Acss3, Acyl-CoA synthetase short-chain family member 3, mitochondrial, Rattus norvegicus

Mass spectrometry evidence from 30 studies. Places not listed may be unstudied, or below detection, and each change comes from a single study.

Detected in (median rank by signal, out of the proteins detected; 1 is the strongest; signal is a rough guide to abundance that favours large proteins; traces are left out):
  kidney tubules: no. 310 of 5900 (1 study)
  glomerulus: no. 530 of 6200 (1 study)
  kidney: no. 570 of 6200 (4 studies, 460 to 870)
  liver microtissues: no. 220 of 880 (1 study)
  liver: no. 420 of 3300 (12 studies, middle half 370 to 520)
  neurointermediate lobe of pituitary: no. 960 of 7400 (2 studies, 930 to 990)
  primary hepatocytes: no. 610 of 2200 (1 study)
  bone marrow mesenchymal stromal cells: no. 1300 of 7300 (1 study)
  submandibular gland: no. 2600 of 4700 (1 study)
  spinal cord: no. 3100 of 6600 (3 studies, 2400 to 4200)
  heart: no. 3200 of 6500 (2 studies, 3000 to 3400)
  trigeminal ganglion: no. 2900 of 4800 (1 study)
  R28 cells: no. 2900 of 4200 (1 study)
  right ventricle: no. 3500 of 5300 (1 study)
  heart primordium: no. 4800 of 7200 (1 study)

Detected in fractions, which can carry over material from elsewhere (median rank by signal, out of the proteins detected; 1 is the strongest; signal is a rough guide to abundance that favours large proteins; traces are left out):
  outer renal cortex, depleted of abundant proteins: no. 280 of 1500 (1 study)
  juxtamedullary renal cortex, depleted of abundant proteins: no. 280 of 1500 (1 study)

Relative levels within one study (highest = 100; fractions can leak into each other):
  kidney 100, lung 10, testis 8

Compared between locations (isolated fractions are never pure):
  brain vs liver — Rattus norvegicus — quantified only in liver (n=3)
  tubules vs glomeruli, after ex vivo perifusion — Rattus norvegicus — 2.5x higher (n=3)
  lung vs kidney — Rattus norvegicus — 11x lower (n=4)
  testis vs kidney — Rattus norvegicus — 13x lower (n=4)
  testis vs liver — Rattus norvegicus — 7.1x lower (n=3)